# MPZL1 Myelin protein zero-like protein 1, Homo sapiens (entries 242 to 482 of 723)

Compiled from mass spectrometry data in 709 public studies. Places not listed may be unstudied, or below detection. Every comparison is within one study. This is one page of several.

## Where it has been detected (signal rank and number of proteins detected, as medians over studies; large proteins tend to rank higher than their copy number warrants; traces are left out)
GAMG cells; #3400 of 7000 (2 studies, 3000 to 3900)
HBEC3-KT cells; #2800 of 4600 (1 study)
OVCAR-3 cells; #3800 of 8700 (2 studies, 2500 to 5200)
SK-N-BE(2)-C cells; #2800 of 4700 (1 study)
NCI-H2030 cells; #3100 of 5600 (2 studies, 2800 to 3400)
pleura; #3100 of 5500 (1 study)
SiHa cells (Homo sapiens with Human papillomavirus type 16); #2600 of 3900 (1 study)
Caco-2 cells; #3000 of 5200 (3 studies, 2500 to 4700)
neural progenitor cells; #3600 of 7500 (2 studies, 3200 to 4000)
AsPC-1 cells; #3400 of 6700 (1 study)
TIG-3 cells; #3400 of 6700 (1 study)
tumor pericytes; #3100 of 5600 (1 study)
SK-OV-3 cells; #2900 of 4800 (3 studies, 2500 to 3000)
HEK293T cells; #3400 of 6400 (26 studies, middle half 2800 to 4200)
VCaP cells; #3400 of 6300 (2 studies, 2700 to 4000)
SCC13 cells; #2800 of 4400 (1 study)
HaCaT cells; #3900 of 8400 (3 studies, 3600 to 4600)
A431 cells; #3800 of 7900 (3 studies, 3000 to 3800)
skin; #3100 of 5300 (2 studies, 2900 to 3300)
kidney organoids; #2800 of 4200 (1 study)
liver spheroids; #3300 of 5900 (1 study)
osteosarcoma cells; #3600 of 7100 (1 study)
brain microvascular endothelial cells; #3100 of 5300 (3 studies, 2700 to 3700)
T47D cells; #3600 of 6900 (1 study)
gingival fibroblasts (Homo sapiens with Human alphaherpesvirus 1); #3100 of 5200 (1 study)
esophagus; #3300 of 5900 (2 studies, 3000 to 3700)
dermal microvascular endothelial cells; #3500 of 6700 (2 studies, 2800 to 4300)
fibroblasts (Homo sapiens with Human betaherpesvirus 5); #3600 of 6900 (1 study)
HPAC cells; #3400 of 6100 (1 study)
Calu-3 cells (Homo sapiens with Severe acute respiratory syndrome coronavirus 2); #3700 of 7500 (2 studies, 3600 to 3900)
hESC-derived organoids; #3700 of 7200 (1 study)
colorectal cancer organoids; #3500 of 6400 (1 study)
SKOV3-IP1 cells; #3400 of 6300 (1 study)
22Rv1 cells; #3100 of 5200 (7 studies, 790 to 4000)
T24 cells; #3800 of 7700 (2 studies, 3400 to 4200)
NCI-H292 cells; #3400 of 6000 (1 study)
colorectal adenoma; #3100 of 5200 (2 studies, 3100 to 3200)
bladder cancer cell lines; #3000 of 4900 (1 study)
MOLT-4 cells; #3400 of 6100 (1 study)
Jurkat cells; #3600 of 6800 (9 studies, middle half 2800 to 3900)
luminal progenitor cells; #3400 of 5800 (1 study)
SW1990 cells; #3700 of 7000 (1 study)
A673 cells; #3400 of 5900 (2 studies, 3100 to 3700)
colon mucosa; #3000 of 4600 (2 studies, 2800 to 3200)
ovarian clear cell carcinoma cells; #3500 of 6100 (1 study)
JeKo-1 cells; #3300 of 5500 (1 study)
monocyte-derived macrophages; #3400 of 5700 (4 studies, 2600 to 3900)
SK-N-BE(2) cells (Homo sapiens with Human alphaherpesvirus 3); #3300 of 5600 (1 study)
IGROV1 cells; #3200 of 5200 (1 study)
RKO cells; #3800 of 7100 (4 studies, 3400 to 4500)
A549-hACE2 cells (Homo sapiens with Severe acute respiratory syndrome coronavirus 2); #3700 of 6700 (1 study)
A549-hACE2 cells; #3700 of 6700 (1 study)
LM3 cells; #3300 of 5300 (1 study)
SEM cells; #4100 of 8100 (1 study)
urothelial cells; #3900 of 7500 (1 study)
CaOV3 cells; #3200 of 5000 (1 study)
prostate cancer cells; #4100 of 8400 (2 studies, 3700 to 4600)
cultured breast cell line; #3800 of 6900 (1 study)
intracellular in epithelial cells (Pseudomonas aeruginosa with Homo sapiens); #3000 of 4200 (1 study)
Panc 10.05 cells; #3400 of 5500 (1 study)
Caco-2 cells (Homo sapiens with Severe acute respiratory syndrome coronavirus 2); #3500 of 5900 (2 studies, 2300 to 4800)
SH-SY5Y cells; #4100 of 8000 (8 studies, middle half 3200 to 4300)
intestinal organoid monolayers (Homo sapiens with microbial community); #3600 of 6300 (1 study)
urothelial cells (Homo sapiens with BK polyomavirus); #4000 of 7500 (1 study)
synovial membrane; #3800 of 7000 (1 study)
MEL202 R625G-DEG cells; #4100 of 7900 (1 study)
umbilical vein endothelial cells; #3600 of 6200 (2 studies, 3300 to 3900)
adrenal gland; #3800 of 6900 (2 studies, 3600 to 4100)
articular chondrocytes; #3900 of 7200 (1 study)
cerebral cortex; #3600 of 6100 (2 studies, 3400 to 3800)
telencephalic organoids; #3600 of 5900 (1 study)
HEK293T cells (Homo sapiens with Severe acute respiratory syndrome coronavirus 2); #3400 of 5200 (1 study)
pancreatic tumor; #4200 of 8200 (2 studies, 3000 to 5500)
HFFF-TERT fibroblasts (Homo sapiens with human cytomegalovirus); #4000 of 7300 (1 study)
UM-UC-3 cells; #3400 of 5200 (1 study)
HFFF2 cells; #3800 of 6700 (1 study)
colon cancer cells; #3700 of 6100 (1 study)
mammary xenograft tumor (Homo sapiens with Mus musculus); #4300 of 8100 (1 study)
choroid plexus organoids; #3800 of 6300 (1 study)
NCI-H1568 cells; #4000 of 7200 (1 study)
KM12 cells; #3500 of 5500 (2 studies, 2700 to 4300)
SK-MEL-2 cells; #3900 of 6600 (1 study)
KURAMOCHI cells; #3400 of 5100 (1 study)
KYSE-270 cells; #4400 of 8300 (1 study)
PNT1A cells; #3500 of 5300 (1 study)
PANC-1 cells; #4100 of 7200 (4 studies, 3200 to 5400)
H4 cells; #3500 of 5100 (1 study)
kidney; #3600 of 5400 (2 studies, 2800 to 4400)
giant cell tumor of bone cells; #4100 of 7000 (1 study)
Calu-3 cells; #4200 of 7400 (2 studies, 3600 to 4800)
Hs 578T cells; #3700 of 5800 (1 study)
LM2 cells; #4200 of 7400 (1 study)
TT cells; #4400 of 8100 (1 study)
medulloblastoma; #4500 of 8200 (1 study)
skin tumor; #4000 of 6500 (1 study)
MRC-5 cells (Homo sapiens with Simian adenovirus Y25 with Severe acute respiratory syndrome coronavirus 2); #3800 of 5900 (1 study)
iPSC-derived neuronal cells; #4300 of 7600 (1 study)
MRC-5 cells; #3800 of 5900 (1 study)
medulloblastoma tumor; #4500 of 8300 (1 study)
EOL-1 cells; #3800 of 5900 (1 study)
ME-1 cells; #3800 of 5800 (1 study)
BLM cells; #4400 of 7700 (1 study)
intestinal epithelial cell monolayers; #3700 of 5500 (1 study)
MM.1S cells; #4100 of 6800 (3 studies, 3600 to 5700)
iPSC-derived retinal pigment epithelium; #4300 of 7600 (1 study)
embryonic stem cells; #4500 of 8100 (4 studies, 4200 to 5100)
HL-60 cells; #3800 of 5700 (1 study)
1BR3-hTERT cells; #4300 of 7400 (1 study)
ovarian tumor; #4600 of 8100 (2 studies, 4100 to 5000)
renal proximal tubular epithelial cells (Homo sapiens with BK polyomavirus); #4400 of 7500 (1 study)
Ishikawa cells; #4200 of 6800 (1 study)
MCF-7 cells; #4500 of 7900 (8 studies, middle half 4000 to 4900)
COR-L24 cells; #4700 of 8500 (1 study)
breast; #4200 of 6600 (2 studies, 3700 to 4600)
SNU-C5 cells (Homo sapiens with Escherichia coli); #4900 of 9100 (1 study)
Flp-In 293 cells; #4500 of 7700 (1 study)
tumor; #4100 of 6200 (1 study)
SNU-C5 cells; #4600 of 8000 (1 study)
LS180 cells; #5400 of 11000 (1 study)
prefrontal cortex; #4800 of 8500 (1 study)
renal proximal tubular epithelial cells; #4500 of 7500 (1 study)
MCF7 and T47D cells; #4500 of 7400 (1 study)
metastatic pancreatic ductal adenocarcinoma tumor; #4300 of 7000 (1 study)
GP2d cells; #4100 of 6200 (1 study)
A375 cells; #4300 of 6800 (5 studies, 2700 to 5500)
LNCaP cells; #4200 of 6600 (3 studies, 2300 to 4600)
iPSC-derived neural cells; #4800 of 8300 (1 study)
SD-1 cells; #4000 of 5700 (1 study)
SW1463 cells; #4900 of 8600 (1 study)
NCI-H1975 cells; #4800 of 7900 (1 study)
Merkel cell carcinoma xenograft tumor (Homo sapiens with Mus musculus); #5600 of 11000 (1 study)
iPSC-derived macrophages; #5200 of 9100 (1 study)
enteroids; #4400 of 6300 (1 study)
liver metastasis; #4700 of 7000 (1 study)
fibroblasts (Homo sapiens with Murine respirovirus); #4700 of 7300 (1 study)
glioma stem cells; #5100 of 8500 (2 studies, 3400 to 6900)
MV4-11 cells; #4800 of 7400 (3 studies, 4600 to 5100)
JJN-3 cells; #5200 of 8400 (1 study)
NCI-H929 cells; #5500 of 8500 (1 study)
SK-MEL-147 cells; #5300 of 8000 (1 study)
Huh7 cells (Homo sapiens with Severe acute respiratory syndrome coronavirus 2); #5300 of 7600 (1 study)
lymphoma cell lines; #5800 of 9100 (1 study)
lung; #6000 of 9800 (2 studies, 5800 to 6200)
NCI-H660 cells; #6100 of 9500 (1 study)
D283 Med cells; #6500 of 9600 (1 study)

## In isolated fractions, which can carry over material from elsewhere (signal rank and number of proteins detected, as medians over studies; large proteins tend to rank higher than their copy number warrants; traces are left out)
T128 cells, cell surface; #68 of 2800 (1 study)
SH-SY5Y cells, cell surface; #83 of 2300 (1 study)
OVCAR-8 cells, cell surface; #79 of 1300 (1 study)
N/TERT keratinocytes, cell surface; #120 of 2800 (1 study)
RPMI 8226 cells, cell surface; #120 of 2900 (2 studies, 120 to 130)
A549 cells, early endosomes (Homo sapiens with Influenza A virus); #220 of 7400 (1 study)
myeloma cell lines, cell surface; #75 of 850 (1 study)
MIA PaCa-2 cells, cell surface; #97 of 1300 (1 study)
MM.1S cells, cell surface; #150 of 2900 (1 study)
SEM cells, cell surface; #140 of 2400 (1 study)
BJAB cells, cell surface; #98 of 940 (1 study)
SUP-B15 cells, cell surface; #160 of 2300 (1 study)
PANC-1 cells, cell surface; #130 of 1400 (1 study)
A549 cells, late endosomes (Homo sapiens with Influenza A virus); #300 of 7200 (1 study)
ARPE-19 cells, extracellular vesicles; #150 of 1700 (1 study)
pancreatic stellate cells, cell surface; #160 of 1800 (1 study)
ARPE-19 cells, early endosomes; #200 of 2600 (1 study)
REH cells, cell surface; #200 of 2300 (1 study)
cardiac progenitor cells, extracellular vesicles; #130 of 880 (1 study)
H1299 cells, extracellular vesicles; #120 of 640 (1 study)
B-ALL cell lines, cell surface; #130 of 750 (1 study)
MDA-MB-231 cells, cell surface; #100 of 450 (1 study)
PC-3 cells, extracellular vesicles; #150 of 830 (2 studies, 54 to 240)
ARH-77 cells, cell surface; #250 of 2500 (1 study)
LAPC-4 cells, extracellular vesicles; #390 of 5600 (1 study)
L363 cells, cell surface; #290 of 3000 (1 study)
glioma cells, extracellular vesicles; #170 of 980 (1 study)
HFFF-TERT fibroblasts, cell surface; #240 of 1900 (2 studies)
AMO-1 cells, cell surface; #290 of 2600 (3 studies, 140 to 320)
KOPN-8 cells, cell surface; #260 of 2100 (1 study)
BEL-1 cells, cell surface; #280 of 2300 (1 study)
SH-SY5Y cells, plasma membrane; #400 of 4600 (1 study)
colorectal cancer organoids, culture medium; #370 of 3700 (1 study)
786-O cells, extracellular vesicles; #160 of 690 (1 study)
BxPC-3 cells, extracellular vesicles; #160 of 650 (1 study)
BxPC-3 cells, extracellular vesicles (Homo sapiens with Rattus norvegicus); #210 of 960 (1 study)
pancreatic cancer cell lines, cell surface; #400 of 3600 (1 study)
HEK293T cells, extracellular vesicles; #330 of 2300 (4 studies, 300 to 670)
keratinocytes, culture medium; #240 of 1200 (1 study)
NBL-S cells, plasma membrane; #500 of 4800 (1 study)
P493-6 cells, membranes; #400 of 2700 (1 study)
trophectoderm stem cells, extracellular vesicles; #370 of 2300 (1 study)
MCF10A cells, extracellular vesicles; #260 of 1000 (1 study)
HaCaT cells, cell surface; #270 of 1100 (1 study)
foreskin fibroblasts, cytoplasm; #630 of 5900 (1 study)
IMR-5 cells, plasma membrane; #560 of 4500 (1 study)
NLF cells, plasma membrane; #580 of 4300 (1 study)
SK-N-BE(2)-C cells, plasma membrane; #620 of 4900 (1 study)
myeloma plasma cells, cell surface; #400 of 2000 (1 study)
TOM-1 cells, cell surface; #430 of 2300 (1 study)
ARPE-19 cells, late endosomes; #440 of 2400 (1 study)
brain microvascular endothelial cells, extracellular vesicles; #360 of 1500 (1 study)
vascular smooth muscle cells, extracellular vesicles; #590 of 3900 (1 study)
HEK293 cells, mitochondria; #800 of 6900 (3 studies, 630 to 1300)
Jurkat cells, extracellular vesicles; #620 of 4100 (2 studies, 330 to 920)
Expi293F cells, extracellular vesicles; #520 of 2900 (1 study)
neuroblastoma xenograft, plasma membrane; #640 of 4300 (1 study)
MDA-MB-231 cells, membranes; #650 of 4300 (1 study)
HF-TERT fibroblasts, cell surface (Homo sapiens with human cytomegalovirus); #420 of 1700 (1 study)
RS4;11 cells, cell surface; #530 of 2600 (1 study)
brain microvascular endothelial cells, extracellular vesicles (Homo sapiens with Escherichia coli); #360 of 1200 (1 study)
Ewing sarcoma xenograft tumors, plasma membrane (Homo sapiens with Mus musculus); #440 of 1800 (1 study)
SHEP21N cells, membranes; #620 of 3200 (1 study)
HCT116 cells, extracellular vesicles; #540 of 1800 (1 study)
HIPEC cells, extracellular vesicles; #610 of 2200 (1 study)
iPSC-derived astrocytes, extracellular vesicles; #800 of 3600 (1 study)
SK-N-AS cells, plasma membrane; #880 of 4400 (1 study)
EBV B lymphoblastoid cells, cell surface; #710 of 2700 (1 study)
PANC-1 cells, extracellular vesicles; #740 of 2500 (1 study)
BV-173 cells, cell surface; #750 of 2500 (1 study)
glioblastoma cells, mitochondria-associated membranes; #1300 of 7500 (1 study)
HEK293T cells, lysosomes; #790 of 2700 (1 study)
HCT116 cells, membranes; #940 of 3800 (1 study)
iPSC-derived astrocytes, extracellular vesicles (Homo sapiens with JC polyomavirus); #950 of 3600 (1 study)
IMR-90 cells, insoluble fraction; #1400 of 7300 (1 study)
engineered vascular tissue, soluble extract; #1500 of 8100 (1 study)
NGP cells, plasma membrane; #1200 of 5500 (1 study)
NB-EBC1 cells, plasma membrane; #1200 of 5000 (1 study)
Kelly cells, plasma membrane; #980 of 3400 (1 study)
plasma cells, cell surface; #1000 of 3500 (1 study)

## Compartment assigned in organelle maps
plasma membrane; U2OS cells, Flp-In 293 cells, MRC-5 cells, fibroblasts, HFFF2 cells, HCC827 cells, NCI-H322 cells, U251 cells, HEK293 cells, SGBS adipocytes, SGBS preadipocytes, iNeurons, CFBE41o- cells, A549 cells

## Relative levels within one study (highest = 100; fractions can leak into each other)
biliary tract cancer cell lines 100, upper aerodigestive tract cancer cell lines 76, central nervous system cancer cell lines 67, kidney cancer cell lines 65, down to haematopoietic and lymphoid cancer cell lines 25
hCMEC/D3 cells plasma membrane 100, HBMEC/ciB cells plasma membrane 68, hCMEC/D3 cells crude membranes 63, HBMEC/ciB cells crude membranes 30
BT-549 cells 100, HCC1937 cells 89, HCC1187 cells 85, HCC1569 cells 81, down to MCF7 cells 28
BT-549 cells 100, MDA-MB-468 cells 78, HCC1599 cells 71, HCC1937 cells 68, down to MDA-MB-231 cells 47
hepatic stellate cells 100, liver sinusoidal endothelial cells 32
foreskin fibroblasts 100, induced pluripotent stem cells 24, embryoid bodies 21
foreskin fibroblasts 100, embryonic stem cells 51, embryoid bodies 51
embryoid bodies 100, foreskin fibroblasts 81, embryonic stem cells 53
SEM cells cell surface 100, SUP-B15 cells cell surface 84, REH cells cell surface 68, KOPN-8 cells cell surface 36, down to BV-173 cells cell surface 10
RS4;11 cells 100, ME-1 cells 57, EOL-1 cells 55, HL-60 cells 54, down to Kasumi-1 cells 11
MN-60 cells 100, ALL-PO cells 51, TANOUE cells 49, SEM cells 46, down to COG-LL-402h cells 9
fractions of trophectoderm stem cells: extracellular vesicles 100, nanovesicles 8
CAL-33 cells 100, SK-N-AS cells 75, Jurkat cells 62, HEK293T cells 44
RPE1 cells 100, HCT116 cells 70, U2OS cells 68, HEK293T cells 51
SNU-387 cells 100, PLC/PRF/5 cells 95, Hep3B cells 72, HuH-1 cells 63, down to SNU-182 cells 41